Candida albicans CAALFM_C601420CA, Probable NADPH dehydrogenase [Q5A4J9]

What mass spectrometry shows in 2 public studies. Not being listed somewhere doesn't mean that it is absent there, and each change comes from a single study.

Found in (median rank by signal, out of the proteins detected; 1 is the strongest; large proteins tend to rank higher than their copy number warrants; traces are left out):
• cultured cells | #1100 of 4300 (1 study)

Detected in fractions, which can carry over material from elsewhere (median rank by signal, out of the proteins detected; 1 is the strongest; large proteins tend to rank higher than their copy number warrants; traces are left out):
• cultured cells, mitochondria | #180 of 2000 (1 study)

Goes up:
• 15 min copper stress vs before copper, wild type, in Candida albicans cells: 1.5× (n=3)